Bos taurus LZIC (Protein LZIC) [Q3SZ96]

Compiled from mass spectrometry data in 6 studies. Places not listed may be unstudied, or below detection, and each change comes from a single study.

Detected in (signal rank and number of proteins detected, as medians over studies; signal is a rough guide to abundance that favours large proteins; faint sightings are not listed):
kidney  #1900 of 5200 (1 study)
submandibular gland  #1600 of 3100 (1 study)
arcuate nucleus  #2000 of 4300 (1 study)
MDBK cells  #1800 of 3100 (1 study)
MDBK cells (Bos taurus with Caprine alphaherpesvirus 1)  #1800 of 3100 (1 study)
rumen epithelium  #2000 of 3000 (1 study)

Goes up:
estrous cycle day 8-12 vs day 5-7 [corpus luteum of German Fleckvieh dairy cows]: 1.6× (n=8)